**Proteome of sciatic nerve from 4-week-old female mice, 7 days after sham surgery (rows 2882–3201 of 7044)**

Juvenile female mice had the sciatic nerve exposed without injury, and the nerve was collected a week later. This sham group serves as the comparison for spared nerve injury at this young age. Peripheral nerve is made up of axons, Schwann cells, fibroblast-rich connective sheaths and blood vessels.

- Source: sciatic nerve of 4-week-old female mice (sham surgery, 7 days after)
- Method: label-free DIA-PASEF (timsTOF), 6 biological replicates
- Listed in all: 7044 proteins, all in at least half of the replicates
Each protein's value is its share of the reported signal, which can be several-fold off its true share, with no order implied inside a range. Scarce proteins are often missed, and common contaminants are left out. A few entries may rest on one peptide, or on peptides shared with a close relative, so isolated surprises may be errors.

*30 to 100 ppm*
Gene,Protein
Aarsd1,Alanyl-tRNA editing protein Aarsd1
Aatk,Serine/threonine-protein kinase LMTK1
Abca6/Abca9,ATP-binding cassette sub-family A member 6
Acad8,"Isobutyryl-CoA dehydrogenase, mitochondrial"
Acbd5,Acyl-CoA-binding domain-containing protein 5
Acin1,Apoptotic chromatin condensation inducer in the nucleus
Acot2,"Acyl-coenzyme A thioesterase 2, mitochondrial"
Acy3,N-acyl-aromatic-L-amino acid amidohydrolase (carboxylate-forming)
Adam17,Disintegrin and metalloproteinase domain-containing protein 17
Afdn,Afadin
Agap1/Agap3,"Arf-GAP with GTPase, ANK repeat and PH domain-containing protein 1"
Agap3,"Arf-GAP with GTPase, ANK repeat and PH domain-containing protein 3"
Ago1/Ago2,Protein argonaute-1
Ago2,Protein argonaute-2
Agt,Angiotensinogen
Akt1,RAC-alpha serine/threonine-protein kinase
Akt3,RAC-gamma serine/threonine-protein kinase
Alcam,CD166 antigen
Aldh1a3,Retinaldehyde dehydrogenase 3
Alg5,Dolichyl-phosphate beta-glucosyltransferase
Amacr,Alpha-methylacyl-CoA racemase
Ankrd17,Ankyrin repeat domain-containing protein 17
Ap1s1,AP-1 complex subunit sigma-1A
Apob,Apolipoprotein B-100
Arhgap19,Rho GTPase-activating protein 19
Armc10,Armadillo repeat-containing protein 10
Armc6,Armadillo repeat-containing protein 6
Arsb,Arylsulfatase B
Arvcf,Splicing regulator ARVCF
Babam1,BRISC and BRCA1-A complex member 1
Baiap2,BAR/IMD domain-containing adapter protein 2
Bicd2,Protein bicaudal D homolog 2
Bmp2k,BMP-2-inducible protein kinase
Bnip1,Vesicle transport protein SEC20
Borcs5,BLOC-1-related complex subunit 5
Bpnt2,"Golgi-resident adenosine 3',5'-bisphosphate 3'-phosphatase"
Braf,Serine/threonine-protein kinase B-raf
C5,Complement C5
Cadm2,Cell adhesion molecule 2
Calhm5,Calcium homeostasis modulator protein 5
Capn7,Calpain-7
Casp8,Caspase-8
Cbx5,Chromobox protein homolog 5
Ccar2,Cell cycle and apoptosis regulator protein 2
Ccdc22,Coiled-coil domain-containing protein 22
Ccdc92,Coiled-coil domain-containing protein 92
Cd109,CD109 antigen
Cd163,Scavenger receptor cysteine-rich type 1 protein M130
Cd74,H-2 class II histocompatibility antigen gamma chain
Cd93,Complement component C1q receptor
Cdc23,Cell division cycle protein 23 homolog
Cdc42bpb,Serine/threonine-protein kinase MRCK beta
Cdk5rap3,CDK5 regulatory subunit-associated protein 3
Cenpv,Centromere protein V
Cgnl1,Cingulin-like protein 1
Chchd6,MICOS complex subunit Mic25
Chp2,Calcineurin B homologous protein 2
Cisd2,CDGSH iron-sulfur domain-containing protein 2
Cisd3,"CDGSH iron-sulfur domain-containing protein 3, mitochondrial"
Clcn2,Chloride channel protein 2
Clpp,"ATP-dependent Clp protease proteolytic subunit, mitochondrial"
Cnot8,CCR4-NOT transcription complex subunit 8
Cnpy3,Protein canopy homolog 3
Cog8,Conserved oligomeric Golgi complex subunit 8
Col16a1,Collagen alpha-1(XVI) chain
Comtd1,Catechol O-methyltransferase domain-containing protein 1
Cpd,Carboxypeptidase D
Cpn1,Carboxypeptidase N catalytic chain
Crbn,Protein cereblon
Cryl1,Lambda-crystallin homolog
Csf1r,Macrophage colony-stimulating factor 1 receptor
Csnk1a1,Casein kinase I isoform alpha
Csnk2a2,Casein kinase II subunit alpha'
Ctdsp1,Carboxy-terminal domain RNA polymerase II polypeptide A small phosphatase 1
Ctps1,CTP synthase 1
Cuta,Protein CutA
Cyba,Cytochrome b-245 light chain
Ddx21,Nucleolar RNA helicase 2
Dlg3,Disks large homolog 3
Dnaja3,"DnaJ homolog subfamily A member 3, mitochondrial"
Dock11/Dock9,Dedicator of cytokinesis protein 11
Dus3l,tRNA-dihydrouridine(47) synthase [NAD(P)(+)]-like
Edf1,Endothelial differentiation-related factor 1
Efl1,Elongation factor-like GTPase 1
Eipr1,EARP and GARP complex-interacting protein 1
Elmo2,Engulfment and cell motility protein 2
Eln,Elastin
Elp1,Elongator complex protein 1
Emc4,ER membrane protein complex subunit 4
Enpp4,Bis(5'-adenosyl)-triphosphatase enpp4
Ephb1/Ephb2,Ephrin type-B receptor 1
Epm2aip1,EPM2A-interacting protein 1
Epn2,Epsin-2
Erbin,Erbin
Exoc1,Exocyst complex component 1
Exoc2,Exocyst complex component 2
Exoc5,Exocyst complex component 5
Exoc6b,Exocyst complex component 6B
F10,Coagulation factor X
F12,Coagulation factor XII
Fcho2,F-BAR domain only protein 2
Fcn1,Ficolin-1
Fgf2,Fibroblast growth factor 2
Fgr/Fyn,Tyrosine-protein kinase Fgr
Fignl1/Vps4a/Vps4b,Fidgetin-like protein 1
Folr2,Folate receptor beta
Gabpa,GA-binding protein alpha chain
Galnt2,Polypeptide N-acetylgalactosaminyltransferase 2
Gapvd1,GTPase-activating protein and VPS9 domain-containing protein 1
Gba1,Lysosomal acid glucosylceramidase
Gcdh,"Glutaryl-CoA dehydrogenase, mitochondrial"
Gcsh,"Glycine cleavage system H protein, mitochondrial"
Gdap1,Ganglioside-induced differentiation-associated protein 1
Gimap4,GTPase IMAP family member 4
Glyr1,Cytokine-like nuclear factor N-PAC
Gmpr/Gmpr2,GMP reductase 1
Gne,Bifunctional UDP-N-acetylglucosamine 2-epimerase/N-acetylmannosamine kinase
Gnpat,Dihydroxyacetone phosphate acyltransferase
Gnpda1/Gnpda2,Glucosamine-6-phosphate deaminase 1
Gns,N-acetylglucosamine-6-sulfatase
Gripap1,GRIP1-associated protein 1
Grk2,Beta-adrenergic receptor kinase 1
Gspt2,Eukaryotic peptide chain release factor GTP-binding subunit ERF3B
H2-DMa,"Class II histocompatibility antigen, M alpha chain"
Hbs1l,HBS1-like protein
Hcfc1,Host cell factor 1
Hectd1,E3 ubiquitin-protein ligase HECTD1
Hid1,Protein HID1
Hmgb3,High mobility group protein B3
Hnmt,Histamine N-methyltransferase
Htatsf1,17S U2 SnRNP complex component HTATSF1
Ifi35,Interferon-induced 35 kDa protein homolog
Ifit1,Antiviral innate immune response effector IFIT1
Igf2bp2,Insulin-like growth factor 2 mRNA-binding protein 2
Igkv6-17,Immunoglobulin kappa chain variable 6-17
Inpp5a,Inositol polyphosphate-5-phosphatase A
Itprid2,Protein ITPRID2
Itsn1,Intersectin-1
Josd2,Josephin-2
Kdsr,3-ketodihydrosphingosine reductase
Kif3b/Kif3c,Kinesin-like protein KIF3B
Kpna1/Kpna6,Importin subunit alpha-5
Larp1,La-related protein 1
Lbp,Lipopolysaccharide-binding protein
Lgals3bp,Galectin-3-binding protein
Lifr,Leukemia inhibitory factor receptor
Lsamp,Limbic system-associated membrane protein
Maged1,Melanoma-associated antigen D1
Magi1,"Membrane-associated guanylate kinase, WW and PDZ domain-containing protein 1"
Man2a1,Alpha-mannosidase 2
Man2b1,Lysosomal alpha-mannosidase
Man2c1,Alpha-mannosidase 2C1
Manf,Mesencephalic astrocyte-derived neurotrophic factor
Mapk14,Mitogen-activated protein kinase 14
Mat1a/Mat2a,S-adenosylmethionine synthase isoform type-1
Mavs,Mitochondrial antiviral-signaling protein
Metap1,Methionine aminopeptidase 1
Mettl26,Methyltransferase-like 26
Mmp14,Matrix metalloproteinase-14
Mpzl1,Myelin protein zero-like protein 1
Mrpl2,Large ribosomal subunit protein uL2m
Mrpl22,Large ribosomal subunit protein uL22m
Mtnd1,NADH-ubiquinone oxidoreductase chain 1
Mtnd5,NADH-ubiquinone oxidoreductase chain 5
Mtrex,Exosome RNA helicase MTR4
Mup2,Major urinary protein 2
Ncoa7,Nuclear receptor coactivator 7
Ndufa1,NADH dehydrogenase [ubiquinone] 1 alpha subcomplex subunit 1
Nebl,
Nek9,Serine/threonine-protein kinase Nek9
Nexn,Nexilin
Nfatc1,"Nuclear factor of activated T-cells, cytoplasmic 1"
Nr2f2,COUP transcription factor 2
Nrdc,Nardilysin
Nub1,NEDD8 ultimate buster 1
Nup133,Nuclear pore complex protein Nup133
Oga,Protein O-GlcNAcase
Ogfr,Opioid growth factor receptor
Ogt,UDP-N-acetylglucosamine--peptide N-acetylglucosaminyltransferase 110 kDa subunit
Paox,Peroxisomal N(1)-acetyl-spermine/spermidine oxidase
Papss2,Bifunctional 3'-phosphoadenosine 5'-phosphosulfate synthase 2
Parp1,Poly [ADP-ribose] polymerase 1
Pcna,Proliferating cell nuclear antigen
Pde6d,"Retinal rod rhodopsin-sensitive cGMP 3',5'-cyclic phosphodiesterase subunit delta"
Pdgfra,Platelet-derived growth factor receptor alpha
Pdk2,"[Pyruvate dehydrogenase (acetyl-transferring)] kinase isozyme 2, mitochondrial"
Pdk3,"[Pyruvate dehydrogenase (acetyl-transferring)] kinase isozyme 3, mitochondrial"
Pex5l,PEX5-related protein
Pgam5,"Serine/threonine-protein phosphatase PGAM5, mitochondrial"
Phf5a,PHD finger-like domain-containing protein 5A
Phospho1,Phosphoethanolamine/phosphocholine phosphatase
Pmpca,Mitochondrial-processing peptidase subunit alpha
Pnkp,Bifunctional polynucleotide phosphatase/kinase
Pnpla8,Calcium-independent phospholipase A2-gamma
Polr2g,DNA-directed RNA polymerase II subunit RPB7
Polr2h,"DNA-directed RNA polymerases I, II, and III subunit RPABC3"
Ppfia2,Liprin-alpha-2
Ppih,Peptidyl-prolyl cis-trans isomerase H
Ppm1g,Protein phosphatase 1G
Ppm1l,Protein phosphatase 1L
Ppp2cb,Serine/threonine-protein phosphatase 2A catalytic subunit beta isoform
Prepl,Prolyl endopeptidase-like
Prkab2,5'-AMP-activated protein kinase subunit beta-2
Prodh,"Proline dehydrogenase 1, mitochondrial"
Prpf3,U4/U6 small nuclear ribonucleoprotein Prp3
Prpf6,Pre-mRNA-processing factor 6
Prps2,Ribose-phosphate pyrophosphokinase 2
Prrg3,Transmembrane gamma-carboxyglutamic acid protein 3
Prune2,Protein prune homolog 2
Psmb10,Proteasome subunit beta type-10
Pten,"Phosphatidylinositol 3,4,5-trisphosphate 3-phosphatase and dual-specificity protein phosphatase PTEN"
Ptpra,Receptor-type tyrosine-protein phosphatase alpha
Pycard,Apoptosis-associated speck-like protein containing a CARD
Pym1,Partner of Y14 and mago
Rab24,Ras-related protein Rab-24
Rab34,Ras-related protein Rab-34
Rab3gap2,Rab3 GTPase-activating protein non-catalytic subunit
Rabggta,Geranylgeranyl transferase type-2 subunit alpha
Rae1,mRNA export factor
Ranbp3,Ran-binding protein 3
Rap2c,Ras-related protein Rap-2c
Reck,Reversion-inducing cysteine-rich protein with Kazal motifs
Rimkla,N-acetylaspartylglutamate synthase A
Ripk1,Receptor-interacting serine/threonine-protein kinase 1
Rnf114,E3 ubiquitin-protein ligase RNF114
Rnf213,E3 ubiquitin-protein ligase RNF213
Rpl36,Large ribosomal subunit protein eL36
Rpl39,Large ribosomal subunit protein eL39
Rufy2/Rufy3,RUN and FYVE domain-containing protein 2
S100a1,Protein S100-A1
Sardh,"Sarcosine dehydrogenase, mitochondrial"
Sbf1,Myotubularin-related protein 5
Scamp1,Secretory carrier-associated membrane protein 1
Scamp5,Secretory carrier-associated membrane protein 5
Scg2,Secretogranin-2
Scrib,Protein scribble homolog
Sdf2,Stromal cell-derived factor 2
Sdhd,"Succinate dehydrogenase [ubiquinone] cytochrome b small subunit, mitochondrial"
Secisbp2l,Selenocysteine insertion sequence-binding protein 2-like
Septin10,Septin-10
Serinc1,Serine incorporator 1
Sestd1,SEC14 domain and spectrin repeat-containing protein 1
Sf1,Splicing factor 1
Sgtb,Small glutamine-rich tetratricopeptide repeat-containing protein beta
Shc4,SHC-transforming protein 4
Shroom2,Protein Shroom2
Shtn1,Shootin-1
Sirt5,"NAD-dependent protein deacylase sirtuin-5, mitochondrial"
Skic8,Superkiller complex protein 8
Slc12a4,Solute carrier family 12 member 4
Slc2a3,"Solute carrier family 2, facilitated glucose transporter member 3"
Slc9a1,Sodium/hydrogen exchanger 1
Slit2,Slit homolog 2 protein
Snrpb2,U2 small nuclear ribonucleoprotein B''
Snrpf,Small nuclear ribonucleoprotein F
Snw1,SNW domain-containing protein 1
Sorcs1,VPS10 domain-containing receptor SorCS1
Stab1,Stabilin-1
Stam2,Signal transducing adapter molecule 2
Stard10,START domain-containing protein 10
Stard13,StAR-related lipid transfer protein 13
Stat6,Signal transducer and transcription activator 6
Ston2,Stonin-2
Sts,Steryl-sulfatase
Sult4a1,Sulfotransferase 4A1
Sumo3,Small ubiquitin-related modifier 3
Sun1,SUN domain-containing protein 1
Svil,Supervillin
Syap1,Synapse-associated protein 1
Syk,Tyrosine-protein kinase SYK
Synpo2,Synaptopodin-2
Syvn1,E3 ubiquitin-protein ligase synoviolin
Tap1,Antigen peptide transporter 1
Tbc1d15,TBC1 domain family member 15
Tbc1d4,TBC1 domain family member 4
Tcof1,Treacle protein
Tfam,"Transcription factor A, mitochondrial"
Thbs2,Thrombospondin-2
Them4,Acyl-coenzyme A thioesterase THEM4
Thumpd1,THUMP domain-containing protein 1
Tia1/Tial1,Cytotoxic granule associated RNA binding protein TIA1
Tkfc,Triokinase/FMN cyclase
Tlcd3a,TLC domain-containing protein 3A
Tlcd3b,Ceramide synthase
Tma7,Translation machinery-associated protein 7
Tmem11,"Transmembrane protein 11, mitochondrial"
Tmem38a,Trimeric intracellular cation channel type A
Tnc,Tenascin
Top2a/Top2b,DNA topoisomerase 2-alpha
Tppp,Tubulin polymerization-promoting protein
Tprg1l,Tumor protein p63-regulated gene 1-like protein
Trappc4,Trafficking protein particle complex subunit 4
Trappc5,Trafficking protein particle complex subunit 5
Trim25,E3 ubiquitin/ISG15 ligase TRIM25
Trim3,Tripartite motif-containing protein 3
Triobp,TRIO and F-actin-binding protein
Tst,Thiosulfate sulfurtransferase
Ttc1,Tetratricopeptide repeat protein 1
Ttc9,Tetratricopeptide repeat protein 9A
Ube2f,NEDD8-conjugating enzyme UBE2F
Ube2r2,Ubiquitin-conjugating enzyme E2 R2
Ube2v2,Ubiquitin-conjugating enzyme E2 variant 2
Ube3a,Ubiquitin-protein ligase E3A
Ube4b,Ubiquitin conjugation factor E4 B
Uchl5,Ubiquitin carboxyl-terminal hydrolase isozyme L5
Ugt1a7,UDP-glucuronosyltransferase 1A7
Usp47,Ubiquitin carboxyl-terminal hydrolase 47
Vasp,Vasodilator-stimulated phosphoprotein
Vmp1,Vacuole membrane protein 1
Vps13c,Intermembrane lipid transfer protein VPS13C
Vps16,Vacuolar protein sorting-associated protein 16 homolog
Vps45,Vacuolar protein sorting-associated protein 45
Vrk1,Serine/threonine-protein kinase VRK1
Vti1b,Vesicle transport through interaction with t-SNAREs homolog 1B
Wdfy2,WD repeat and FYVE domain-containing protein 2
Wdr44,WD repeat-containing protein 44
Wdr77,Methylosome protein WDR77
Wdr82,WD repeat-containing protein 82
Xpo5,Exportin-5
Zbtb8os,Protein archease